# Early protein OPG038 (OPG038) in Vaccinia virus

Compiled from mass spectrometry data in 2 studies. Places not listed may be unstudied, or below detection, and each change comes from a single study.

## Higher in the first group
- human HFFF-TERT fibroblasts; vaccinia virus 4 h vs 18 h mock: 6.3× (n=3)
- human HFFF-TERT fibroblasts; vaccinia virus 6 h vs 18 h mock: 8.3× (n=3)
- human HFFF-TERT fibroblasts; vaccinia virus 8 h vs 18 h mock: 6.2× (n=3)
- human HFFF-TERT fibroblasts; vaccinia virus 12 h vs 18 h mock: 4.3× (n=3); this study has 3 more such comparisons
- human PANC-1 pancreatic carcinoma cells; vvDD-IL15 vaccinia virus infection vs mock: 15× (n=4)
- human PANC-1 pancreatic carcinoma cells; vvDD-IL2 vaccinia virus infection vs mock: 12× (n=4)